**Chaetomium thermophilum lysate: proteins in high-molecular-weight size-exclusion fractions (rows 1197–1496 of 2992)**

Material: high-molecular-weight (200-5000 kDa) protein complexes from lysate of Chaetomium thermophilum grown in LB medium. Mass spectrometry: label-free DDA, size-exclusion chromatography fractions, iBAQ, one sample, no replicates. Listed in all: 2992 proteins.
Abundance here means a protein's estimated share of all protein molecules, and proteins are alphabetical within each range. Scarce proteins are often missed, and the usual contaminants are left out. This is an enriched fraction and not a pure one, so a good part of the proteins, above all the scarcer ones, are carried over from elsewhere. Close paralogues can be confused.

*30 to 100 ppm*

| gene | accession | protein |
| --- | --- | --- |
| CLP1 | G0S6Z7 | Polynucleotide 5'-hydroxyl-kinase GRC3 |
| COQ5 | G0S8V1 | 2-methoxy-6-polyprenyl-1,4-benzoquinol methylase, mitochondrial |
| COQ7 | G0S9I3 | 5-demethoxyubiquinone hydroxylase, mitochondrial |
| cprA | G0S5R5 | NADPH--cytochrome P450 reductase |
| CTHT_0000650 | G0RYU9 | ATP-dependent RNA helicase |
| CTHT_0000680 | G0RYV2 | K Homology domain-containing protein |
| CTHT_0000720 | G0RYV6 | Replication factor C subunit 3 |
| CTHT_0001250 | G0RZ07 | AAA+ ATPase domain-containing protein |
| CTHT_0001260 | G0RZ08 | RNA polymerase II transcription factor B 73 kDa subunit-like protein |
| CTHT_0001850 | G0RZ64 | ATP dependent RNA helicase (Dob1)-like protein |
| CTHT_0001930 | G0RZ72 | Putative integral membrane protein |
| CTHT_0002250 | G0RZA3 | Putative RNA splicing factor |
| CTHT_0002690 | G0RZE6 | General transcription and DNA repair factor IIH |
| CTHT_0002900 | G0RZG7 | RNA polymerase II assembly factor Rtp1 C-terminal domain-containing protein |
| CTHT_0002950 | G0RZH2 | Putative U4/U6 small nuclear ribonucleoprotein |
| CTHT_0004520 | G0RXW4 | WD40 repeat-containing protein |
| CTHT_0004770 | G0RXY9 | Pseudouridylate synthase-like protein |
| CTHT_0004910 | G0RY01 | INO80 complex subunit B-like conserved region domain-containing protein |
| CTHT_0005520 | G0RY58 | AP-2 complex subunit alpha |
| CTHT_0005940 | G0RY99 | Type 2C protein phosphatase-like protein |
| CTHT_0006250 | G0RYD0 | Putative transcription factor |
| CTHT_0006400 | G0RYE4 | Uncharacterized protein |
| CTHT_0007120 | G0RYL5 | Kinase |
| CTHT_0007650 | G0RYR7 | Uncharacterized protein |
| CTHT_0007700 | G0RYS2 | protein-tyrosine-phosphatase |
| CTHT_0008730 | G0S048 | DENN domain-containing protein |
| CTHT_0008780 | G0S053 | Regulator of V-ATPase-like protein |
| CTHT_0008840 | G0S059 | Putative GTPase activating protein |
| CTHT_0008890 | G0S064 | TATA element modulatory factor 1 TATA binding domain-containing protein |
| CTHT_0009070 | G0S080 | Putative SPT2 chromatin protein |
| CTHT_0009460 | G0S0B8 | PWWP domain-containing protein |
| CTHT_0009520 | G0S0C4 | Putative GTPase-activating protein |
| CTHT_0009560 | G0S0C8 | RNA helicase |
| CTHT_0009960 | G0S0G7 | DUF3824 domain-containing protein |
| CTHT_0010000 | G0S0H1 | Enzyme regulator-like protein |
| CTHT_0010050 | G0S0H6 | Putative RNA splicing factor |
| CTHT_0010060 | G0S0H7 | Pre-mRNA splicing protein |
| CTHT_0010900 | G0S0Q8 | Putative RNA binding protein |
| CTHT_0011990 | G0S115 | SUI1 domain-containing protein |
| CTHT_0012550 | G0S170 | Structural maintenance of chromosomes protein 5 |
| CTHT_0013310 | G0S1E5 | Isovaleryl-CoA dehydrogenase-like protein |
| CTHT_0013570 | G0S1H0 | Putative RNA-binding protein |
| CTHT_0013820 | G0S1J5 | Protein-serine/threonine kinase |
| CTHT_0013990 | G0S1L1 | DUF8035 domain-containing protein |
| CTHT_0014700 | G0S1T0 | Putative GTPase-activating protein |
| CTHT_0014880 | G0S1U8 | DNA/RNA-binding domain-containing protein |
| CTHT_0014950 | G0S1V3 | Peptidyl-prolyl cis-trans isomerase |
| CTHT_0015210 | G0S1X7 | Uncharacterized protein |
| CTHT_0016260 | G0S277 | Conserved oligomeric Golgi complex subunit 3 |
| CTHT_0016280 | G0S279 | RAD50-interacting protein 1 |
| CTHT_0016380 | G0S289 | Exosome complex exonuclease rrp6-like protein |
| CTHT_0016570 | G0S2A7 | mitogen-activated protein kinase |
| CTHT_0017370 | G0S2I7 | Uncharacterized protein |
| CTHT_0017830 | G0S2N1 | Uncharacterized protein |
| CTHT_0018070 | G0S2Q3 | Glycylpeptide N-tetradecanoyltransferase |
| CTHT_0018510 | G0S2U4 | Nucleolar protein 56 |
| CTHT_0018810 | G0S2X2 | NAD(P)-binding domain-containing protein |
| CTHT_0019520 | G0S336 | nitric oxide dioxygenase |
| CTHT_0020060 | G0S384 | Large ribosomal subunit protein mL49 |
| CTHT_0020270 | G0S3A2 | BRO1 domain-containing protein |
| CTHT_0021070 | G0S3H6 | protein-tyrosine-phosphatase |
| CTHT_0021820 | G0S3M8 | Uncharacterized protein |
| CTHT_0022220 | G0S417 | 3',5'-cyclic-nucleotide phosphodiesterase-like protein |
| CTHT_0022270 | G0S422 | RNA helicase |
| CTHT_0022370 | G0S432 | Putative ADP-ribosylation factor |
| CTHT_0023300 | G0S4R9 | Putative vacuolar protein sorting-associated protein |
| CTHT_0023360 | G0S4S5 | RNA binding protein |
| CTHT_0024060 | G0S547 | Ubiquitin carboxyl-terminal hydrolase 19 |
| CTHT_0024310 | G0S5C4 | GTP-binding protein |
| CTHT_0024640 | G0S5L1 | U3 small nucleolar RNA-associated protein 10 |
| CTHT_0025180 | G0S5W6 | Uncharacterized protein |
| CTHT_0025210 | G0S5W9 | Pre-mRNA-splicing factor CWC22 |
| CTHT_0025430 | G0S5Z1 | C2H2-type domain-containing protein |
| CTHT_0025510 | G0S5Z9 | K Homology domain-containing protein |
| CTHT_0025800 | G0S680 | poly(A)-specific ribonuclease |
| CTHT_0026630 | G0S6L4 | GPI-anchored cell surface glycoprotein |
| CTHT_0026640 | G0S6L5 | Mitochondrial import receptor subunit tom22 |
| CTHT_0027170 | G0S6X1 | Uncharacterized protein |
| CTHT_0027370 | G0S743 | Spliceosomal protein DIB1 |
| CTHT_0027420 | G0S748 | Peroxisomal adenine nucleotide transporter 1 |
| CTHT_0028150 | G0S7H4 | Cytokinesis protein sepa-like protein |
| CTHT_0028360 | G0S7J4 | glycogenin glucosyltransferase |
| CTHT_0028670 | G0S7S7 | Pre-mRNA-splicing factor CWC2 |
| CTHT_0028750 | G0S7T5 | DNA polymerase |
| CTHT_0028960 | G0S7V6 | Vacuolar protein 8 |
| CTHT_0029830 | G0S8G8 | Uncharacterized protein |
| CTHT_0029990 | G0S8I3 | RING-type E3 ubiquitin transferase |
| CTHT_0030160 | G0S3P8 | Calcium-binding protein NCS-1 |
| CTHT_0030480 | G0S3S6 | 3-oxoacyl-[acyl-carrier-protein] reductase |
| CTHT_0030520 | G0S3T0 | 2,4-dienoyl-CoA reductase [(3E)-enoyl-CoA-producing] |
| CTHT_0030980 | G0S475 | Putative chromatin structure-remodeling complex protein |
| CTHT_0031030 | G0S480 | Xylanolytic transcriptional activator regulatory domain-containing protein |
| CTHT_0031160 | G0S4J2 | Ribonuclease P protein subunit |
| CTHT_0031690 | G0S4N9 | Zn(2)-C6 fungal-type domain-containing protein |
| CTHT_0032000 | G0S4X4 | DNA mismatch repair protein HSM3 N-terminal domain-containing protein |
| CTHT_0032330 | G0S559 | Putative sequence-specific DNA binding protein |
| CTHT_0032390 | G0S563 | Serine/threonine-protein phosphatase |
| CTHT_0032810 | G0S5F8 | Uncharacterized protein |
| CTHT_0032860 | G0S5G3 | Synaptobrevin homolog YKT6 |
| CTHT_0033260 | G0S5K3 | Uncharacterized protein |
| CTHT_0033330 | G0S5R3 | non-specific serine/threonine protein kinase |
| CTHT_0033650 | G0S5U5 | Exocyst complex component SEC5 |
| CTHT_0033720 | G0S5V1 | Uncharacterized protein |
| CTHT_0033750 | G0S5V4 | DUF2415 domain-containing protein |
| CTHT_0034090 | G0S641 | Exocyst complex protein EXO70 |
| CTHT_0035430 | G0S6S5 | Uncharacterized protein |
| CTHT_0035930 | G0S728 | GPN-loop GTPase |
| CTHT_0035970 | G0S732 | Brix domain-containing protein |
| CTHT_0037910 | G0S883 | Senescence domain-containing protein |
| CTHT_0038390 | G0S8K3 | Endocytosis protein 3 |
| CTHT_0040680 | G0SA18 | Putative dihydrodipicolinate protein |
| CTHT_0041340 | G0SA83 | Putative Ap-1-like transcription factor |
| CTHT_0043150 | G0SAQ8 | 2-dehydropantoate 2-reductase |
| CTHT_0043330 | G0S8T7 | Putative exocyst complex component sec3 protein |
| CTHT_0043940 | G0S8Z0 | peptidylprolyl isomerase |
| CTHT_0044300 | G0S926 | Vacuolar protein sorting-associated protein 27 |
| CTHT_0044990 | G0S991 | Large ribosomal subunit protein mL50 |
| CTHT_0045030 | G0S995 | 3-ketoacyl-CoA thiolase-like protein |
| CTHT_0045920 | G0S9H6 | DNA/RNA-binding protein Alba-like domain-containing protein |
| CTHT_0045980 | G0S9I2 | RNA polymerase-like protein |
| CTHT_0046140 | G0S9J8 | Putative GTPase activating protein |
| CTHT_0046410 | G0S9M3 | Cyclin-D1-binding protein 1-like N-terminal domain-containing protein |
| CTHT_0047400 | G0S9W3 | Putative mitotic spindle checkpoint component mad2 protein |
| CTHT_0047830 | G0SAU6 | Squalene synthase |
| CTHT_0047930 | G0SAV6 | Fumarate reductase |
| CTHT_0048280 | G0SAY9 | Nucleolar essential protein 1 |
| CTHT_0048330 | G0SAZ4 | Conserved oligomeric Golgi complex subunit 6 |
| CTHT_0048430 | G0SB04 | Zn(2)-C6 fungal-type domain-containing protein |
| CTHT_0048540 | G0SB15 | Ubiquinone biosynthesis protein |
| CTHT_0049930 | G0SBE0 | Conserved oligomeric Golgi complex subunit 5 |
| CTHT_0050980 | G0SD95 | Repressor of RNA polymerase III transcription MAF1 |
| CTHT_0051490 | G0SDE4 | Uncharacterized protein |
| CTHT_0051660 | G0SDG1 | Chitin synthase |
| CTHT_0051670 | G0SDG2 | NEDD8-conjugating enzyme UBC12 |
| CTHT_0051700 | G0SDG5 | Indoleamine 2,3-dioxygenase-like protein |
| CTHT_0052000 | G0SDJ4 | R3H domain-containing protein |
| CTHT_0053240 | G0SDW5 | WD repeat-containing protein |
| CTHT_0053250 | G0SDW6 | Serine/threonine-protein phosphatase |
| CTHT_0053590 | G0SBH4 | Calnexin-like protein |
| CTHT_0053600 | G0SBH5 | methylmalonate-semialdehyde dehydrogenase (CoA acylating) |
| CTHT_0053840 | G0SBJ9 | WW domain-containing protein |
| CTHT_0053900 | G0SBK5 | C2H2-type domain-containing protein |
| CTHT_0054320 | G0SBP6 | ADP-ribosylation factor GTPase-activating protein |
| CTHT_0054720 | G0SBT5 | Zinc finger domain-containing protein |
| CTHT_0055180 | G0SBX9 | RNA recognition motif-containing protein |
| CTHT_0055600 | G0SC20 | protein disulfide-isomerase |
| CTHT_0056660 | G0SCB8 | PWI domain-containing protein |
| CTHT_0057670 | G0SCL6 | Amine oxidase domain-containing protein |
| CTHT_0057750 | G0SCM4 | SWM histone demethylase complex-like protein |
| CTHT_0058190 | G0SCR8 | Uncharacterized protein |
| CTHT_0058380 | G0SCT7 | Uncharacterized protein |
| CTHT_0058720 | G0SCX6 | adenine phosphoribosyltransferase |
| CTHT_0059270 | G0SD81 | J domain-containing protein |
| CTHT_0059900 | G0SEW1 | MAP kinase kinase kinase |
| CTHT_0060140 | G0SEY5 | Uncharacterized protein |
| CTHT_0060370 | G0SF07 | RNA polymerase II subunit A C-terminal domain phosphatase SSU72 |
| CTHT_0061180 | G0SF87 | Pre-mRNA-processing protein 45 |
| CTHT_0061570 | G0SFC6 | Protein kinase domain-containing protein |
| CTHT_0061860 | G0SFF5 | GTPase activator-like protein |
| CTHT_0061930 | G0SE01 | Exocyst complex component Sec8 |
| CTHT_0062290 | G0SE37 | Methyltransferase type 11 domain-containing protein |
| CTHT_0062480 | G0SE54 | Putative GTPase activating protein |
| CTHT_0062570 | G0SE62 | Spermidine synthase-like protein |
| CTHT_0062760 | G0SE77 | Protein kinase domain-containing protein |
| CTHT_0062810 | G0SE82 | RNA-binding protein rnp24-like protein |
| CTHT_0062910 | G0SE91 | Eliminates the production of nonsense-containing-like protein |
| CTHT_0064960 | G0SG42 | alpha-glucosidase |
| CTHT_0065050 | G0SG51 | Ribosomal RNA-processing protein |
| CTHT_0065490 | G0SG91 | Protein farnesyltransferase/geranylgeranyltransferase type-1 subunit alpha |
| CTHT_0065650 | G0SGA7 | Factor arrest protein 11 |
| CTHT_0065710 | G0SGB3 | J domain-containing protein |
| CTHT_0066340 | G0SGH4 | Transcription initiation factor TFIIE (Alpha subunit)-like protein |
| CTHT_0066690 | G0SGK8 | AP-3 complex subunit delta |
| CTHT_0067030 | G0SGN9 | Transcription initiation factor TFIID subunit 2 |
| CTHT_0068090 | G0SGZ3 | Reductase-like protein |
| CTHT_0068800 | G0SH58 | Succinate--CoA ligase [ADP-forming] subunit alpha, mitochondrial |
| CTHT_0068850 | G0SH62 | BAG domain-containing protein |
| CTHT_0068870 | G0SH64 | Chalcone isomerase-like protein |
| CTHT_0069670 | G0SHD8 | WD40 repeat-containing protein |
| CTHT_0069760 | G0SHE7 | Uncharacterized protein |
| CTHT_0069790 | G0SHF0 | Histone acetyltransferase type B catalytic subunit |
| CTHT_0069810 | G0SHF2 | F-box domain-containing protein |
| CTHT_0069870 | G0SHF8 | DNA 3'-5' helicase |
| CTHT_0070320 | G0SHK3 | Putative nucleolar protein |
| CTHT_0070670 | G0SHN5 | Protein kinase domain-containing protein |
| CTHT_0071070 | G0SFJ6 | SRP9 domain-containing protein |
| CTHT_0071410 | G0SFM8 | FAR1 domain-containing protein |
| CTHT_0071710 | G0SFQ3 | GTP-binding protein 1-like protein |
| CTHT_0071780 | P0CT47 | Uncharacterized protein CTHT_0071780 |
| CTHT_0072170 | G0SFU5 | Uncharacterized protein |
| CTHT_0072720 | G0SFZ7 | Putative ribosome assembly protein |
| CTHT_0073690 | G0SHX3 | ATP-dependent RNA helicase |
| CTHT_0073870 | G0SHY9 | Beta-mannosidase B |
| LSM8 | G0SEY1 | LSM2-LSM8 complex subunit LSM8 |
| MED19 | G0S818 | Mediator of RNA polymerase II transcription subunit 19 |
| MED6 | G0SGT8 | Mediator of RNA polymerase II transcription subunit 6 |
| NMD3 | G0S488 | 60S ribosomal export protein NMD3 |
| NUP170 | G0S7B6 | Nucleoporin NUP170 |
| NUP85 | G0SDQ4 | Nucleoporin NUP85 |
| PolD3 | G0S636 | DNA polymerase delta subunit 3 |
| RAD50 | G0SHW7 | DNA repair protein RAD50 |
| RSP5 | G0S9J5 | E3 ubiquitin-protein ligase RSP5 |
| YTM1 | G0SFB5 | Ribosome biogenesis protein YTM1 |

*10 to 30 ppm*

| gene | accession | protein |
| --- | --- | --- |
| CTHT_0000130 | G0RXR6 | Putative rab guanyl-nucleotide exchange factor |
| CTHT_0000690 | G0RYV3 | Indole-diterpene biosynthesis protein PaxU |
| CTHT_0001750 | G0RZ54 | Ubiquitin-activating enzyme-like protein |
| CTHT_0002770 | G0RZF4 | Allantoicase-like protein |
| CTHT_0003310 | G0RZK8 | F-box domain-containing protein |
| CTHT_0004870 | G0RXZ7 | Uncharacterized protein |
| CTHT_0005390 | G0RY46 | Succinate--CoA ligase [ADP-forming] subunit beta, mitochondrial |
| CTHT_0005460 | G0RY53 | Post-SET domain-containing protein |
| CTHT_0005770 | G0RY83 | Protein arginine N-methyltransferase |
| CTHT_0006420 | G0RYE6 | Lariat debranching enzyme C-terminal domain-containing protein |
| CTHT_0007280 | G0RYN1 | Actin-related protein |
| CTHT_0008460 | G0S022 | Survival Motor Neuron Gemin2-binding domain-containing protein |
| CTHT_0009160 | G0S088 | C3H1-type domain-containing protein |
| CTHT_0009700 | G0S0E2 | U three protein 23 |
| CTHT_0010150 | G0S0I6 | PUM-HD domain-containing protein |
| CTHT_0010170 | G0S0I8 | RNA polymerase Rpb4/RPC9 core domain-containing protein |
| CTHT_0010250 | G0S0J6 | 1-phosphatidylinositol 4-kinase |
| CTHT_0010720 | G0S0P1 | Uncharacterized protein |
| CTHT_0011080 | G0S0S6 | RNA helicase (Ski2)-like protein |
| CTHT_0012200 | G0S135 | Uncharacterized protein |
| CTHT_0012270 | G0S142 | 2-isopropylmalate synthase |
| CTHT_0012760 | G0S191 | Wbp11/ELF5/Saf1 N-terminal domain-containing protein |
| CTHT_0013050 | G0S1B9 | GTPase rac-like protein |
| CTHT_0014260 | G0S1N7 | BTB/POZ domain-containing protein |
| CTHT_0017400 | G0S2J0 | Grh/CP2 DB domain-containing protein |
| CTHT_0017750 | G0S2M3 | 2-(3-amino-3-carboxypropyl)histidine synthase subunit 2 |
| CTHT_0017810 | G0S2M9 | Methionine aminopeptidase |
| CTHT_0019590 | G0S343 | Fatty acid hydroxylase domain-containing protein |
| CTHT_0020070 | G0S385 | ARID domain-containing protein |
| CTHT_0021220 | G0S8C2 | Dynactin subunit 4 |
| CTHT_0022150 | G0S410 | Putative microtubule binding protein |
| CTHT_0023330 | G0S4S2 | Brix domain-containing protein |
| CTHT_0023500 | G0S4T9 | Protein kinase domain-containing protein |
| CTHT_0023830 | G0S525 | Transcription factor Iwr1 domain-containing protein |
| CTHT_0024120 | G0S5A5 | Putative GTP-binding protein |
| CTHT_0024660 | G0S5L3 | Pinin/SDK/MemA protein domain-containing protein |
| CTHT_0025760 | G0S676 | Histone-lysine N-methyltransferase, H3 lysine-36 specific |
| CTHT_0025840 | G0S684 | Uncharacterized protein |
| CTHT_0026030 | G0S6A2 | Negative regulator of the PHO system |
| CTHT_0026150 | G0S6B4 | von willebrand factor (VWF) type A domain-containing protein |
| CTHT_0026760 | G0S6M7 | Probable vacuolar protein sorting-associated protein 16 homolog |
| CTHT_0026940 | G0S6U8 | Ribosome assembly protein 1 |
| CTHT_0028180 | G0S7H7 | Hypercellular protein hypA-like protein |
| CTHT_0029410 | G0S853 | SANT SWI3, ADA2, N-coR and TFIIIB'' DNA-binding domain-containing protein |
| CTHT_0030270 | G0S3Q7 | DnaJ homolog 1, mitochondrial |
| CTHT_0030650 | G0S445 | Bms1-type G domain-containing protein |
| CTHT_0030910 | G0S468 | Elongation factor 3 |
| CTHT_0031020 | G0S479 | Transcription factor domain-containing protein |
| CTHT_0032240 | G0S550 | PAP-associated domain-containing protein |
| CTHT_0036610 | G0S7K2 | cyclin-dependent kinase |
| CTHT_0036870 | G0S7M6 | Putative rho guanyl-nucleotide exchange factor |
| CTHT_0036950 | G0S7N4 | AP-3 complex subunit beta-like protein |
| CTHT_0041180 | G0SA67 | Phosphotransferase |
| CTHT_0042720 | G0SAL6 | Putative tata-box binding protein |
| CTHT_0042980 | G0SAP1 | HECT-type E3 ubiquitin transferase |
| CTHT_0045760 | G0S9G1 | Uncharacterized protein |
| CTHT_0046170 | G0S9K1 | General negative regulator of transcription subunit |
| CTHT_0048300 | G0SAZ1 | H/ACA ribonucleoprotein complex subunit |
| CTHT_0048520 | G0SB13 | Uncharacterized protein |
| CTHT_0048560 | G0SB17 | Vacuolar protein 14 C-terminal Fig4-binding domain-containing protein |
| CTHT_0048850 | G0SB46 | Swiss Army Knife RNA repair protein HAD domain-containing protein |
| CTHT_0050420 | G0SD15 | Signal recognition particle 54 kDa protein |
| CTHT_0051220 | G0SDB8 | Uncharacterized protein |
| CTHT_0051480 | G0SDE3 | HTH APSES-type domain-containing protein |
| CTHT_0051580 | G0SDF3 | Reductase-like protein |
| CTHT_0052350 | G0SDM9 | cAMP-dependent protein kinase regulatory subunit |
| CTHT_0052580 | G0SDQ1 | General transcription and DNA repair factor IIH subunit TFB5 |
| CTHT_0052600 | G0SDQ3 | Uncharacterized protein |
| CTHT_0054220 | G0SBN6 | Uncharacterized protein |
| CTHT_0054420 | G0SBQ6 | Putative ribosomal protein |
| CTHT_0055440 | G0SC05 | Alpha-aminoadipate reductase |
| CTHT_0056090 | G0SC64 | DUF1772 domain-containing protein |
| CTHT_0057760 | G0SCM5 | Small conjugating protein ligase-like protein |
| CTHT_0057770 | G0SCM6 | calcium/calmodulin-dependent protein kinase |
| CTHT_0059220 | G0SD76 | DUF1776-domain-containing protein |
| CTHT_0059230 | G0SD77 | mRNA 3'-end-processing protein |
| CTHT_0061670 | G0SFD6 | Protein MAK16 |
| CTHT_0063350 | G0SED4 | Acyl-CoA dehydrogenase-like protein |
| CTHT_0064890 | G0SG35 | Uncharacterized protein |
| CTHT_0064900 | G0SG36 | SH3b domain-containing protein |
| CTHT_0065420 | G0SG85 | Uncharacterized protein |
| CTHT_0066500 | G0SGJ0 | 60S ribosomal subunit-like protein |
| CTHT_0068150 | G0SGZ9 | Uncharacterized protein |
| CTHT_0068500 | G0SH31 | CCR4-Not complex 3'-5'-exoribonuclease subunit Ccr4 |
| CTHT_0068900 | G0SH67 | M7G(5')pppn diphosphatase-like protein |
| CTHT_0069610 | G0SHD2 | Uncharacterized protein |
| CTHT_0070260 | G0SHJ7 | Malate dehydrogenase |
| CTHT_0071560 | G0SFP1 | DNA polymerase |
| CTHT_0072950 | G0SHQ0 | Nucleolar protein 2 |
| CTHT_0073270 | G0SHT2 | Transcriptional regulatory protein DEP1 |
| CTHT_0074100 | G0SI12 | Xylanolytic transcriptional activator regulatory domain-containing protein |
| ERB1 | G0SCK6 | Ribosome biogenesis protein ERB1 |
| NAT10 | G0S273 | RNA cytidine acetyltransferase |
| NOP7 | G0SHX6 | Pescadillo homolog |
| NUP49 | G0S4X2 | Nucleoporin NUP49 |
| NUP84 | G0SER9 | Nucleoporin NUP84 |
| SPC34 | G0S2A3 | DASH complex subunit SPC34 |